== Mus musculus Enamelin (Enam) ==

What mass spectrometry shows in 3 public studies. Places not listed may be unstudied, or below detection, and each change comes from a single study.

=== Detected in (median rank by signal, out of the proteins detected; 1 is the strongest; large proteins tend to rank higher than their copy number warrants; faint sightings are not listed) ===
CGR8 cells [no. 1100 of 6000 (1 study)]
small intestine [no. 4200 of 6900 (1 study)]

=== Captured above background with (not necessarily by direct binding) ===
streptavidin pull-downs of V5-FZD4-BioID from mouse bEnd.3 brain endothelial cells vs streptavidin pull-downs of GFP-BioID from mouse bEnd.3 brain endothelial cells | FZD4-BioID pull-down vs GFP-BioID pull-down | 6.5-fold (n=2)